## LOC100775785, DNA damage-binding protein 1 in Glycine max

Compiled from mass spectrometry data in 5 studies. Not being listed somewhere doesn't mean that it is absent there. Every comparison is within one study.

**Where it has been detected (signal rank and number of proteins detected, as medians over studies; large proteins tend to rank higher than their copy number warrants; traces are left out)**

leaf — #1300 of 7200 (1 study)
root — #1200 of 5500 (1 study)
radicle — #1300 of 3100 (1 study)
seed — #1600 of 3500 (1 study)
alternative protein food — #1900 of 4300 (1 study)